## thrB (Homoserine kinase) in Pseudomonas aeruginosa

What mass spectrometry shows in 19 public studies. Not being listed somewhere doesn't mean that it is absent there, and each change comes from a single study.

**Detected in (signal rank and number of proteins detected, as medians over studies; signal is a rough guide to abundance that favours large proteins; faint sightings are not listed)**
• cultured cells  #1300 of 2800 (14 studies, middle half 1100 to 1500)
• cultured cells (Pseudomonas aeruginosa with Pseudomonas phage phiKZ)  #1400 of 3000 (2 studies, 910 to 1900)
• cultured cells (Pseudomonas aeruginosa with Pseudomonas phage WCHPA-P1)  #1700 of 3400 (1 study)
• intracellular in epithelial cells (Pseudomonas aeruginosa with Homo sapiens)  #2600 of 4200 (1 study)

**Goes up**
• Pseudomonas aeruginosa cultured in LB medium to early stationary phase; oxaborole-resistant mutant 5 vs wild type: 1.6× (n=4)
• Pseudomonas aeruginosa cultured in LB medium to early stationary phase; oxaborole-resistant mutant 7 vs wild type: 1.7× (n=4)
• Pseudomonas aeruginosa cultured in LB medium to early stationary phase; oxaborole-resistant mutant 10 vs wild type: 2× (n=4)
• Pseudomonas aeruginosa cultured in LB medium to early stationary phase; oxaborole-resistant mutant 11 vs wild type: 2.1× (n=4)
• Pseudomonas aeruginosa PA14 liquid cultures; 3 h vs 1 h of growth: 2× (n=4)
• Pseudomonas aeruginosa PAO1 cells; 10 µM D3 vs DMSO: 1.5× (n=4)

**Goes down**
• Pseudomonas aeruginosa clinical isolate LESB58 grown in cation-adjusted Mueller-Hinton broth; carbenicillin (4 h) vs untreated 4 h control: 1.8× (n=4)

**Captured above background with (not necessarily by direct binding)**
• probe-labelled, biotin-enriched proteins from Pseudomonas aeruginosa PAO1 cells; heme probe IW39 vs DMSO, cells grown in minimal medium: 2.6× (n=4)